**cysM2 (Cysteine synthase) in Nitrososphaera viennensis [A0A060HED8]**

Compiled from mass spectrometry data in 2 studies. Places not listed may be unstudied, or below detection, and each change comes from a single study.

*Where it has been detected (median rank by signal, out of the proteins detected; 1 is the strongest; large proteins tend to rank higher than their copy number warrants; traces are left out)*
cultured cells; #360 of 1100 (2 studies, 330 to 380)

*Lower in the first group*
Nitrososphaera viennensis strain EN76 cultures | 0.1 mM vs 2 mM inorganic carbon, with catalase | 2.1x (n=9)
Nitrososphaera viennensis strain EN76 cultures | 0 mM vs 0.25 mM inorganic carbon, with pyruvate | 2.6x (n=5)
Nitrososphaera viennensis strain EN76 cultures | 0.1 mM vs 0.25 mM inorganic carbon, with pyruvate | 1.9x (n=5)